== Rattus norvegicus Sytl2, Synaptotagmin-like 2 ==

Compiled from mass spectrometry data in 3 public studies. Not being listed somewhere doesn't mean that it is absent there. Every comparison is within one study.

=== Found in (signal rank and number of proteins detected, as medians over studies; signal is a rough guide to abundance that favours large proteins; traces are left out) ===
  neurointermediate lobe of pituitary [no. 1900 of 7000 (1 study)]
  trigeminal ganglion [no. 2700 of 4800 (1 study)]
  frontal cortex [no. 4000 of 6700 (1 study)]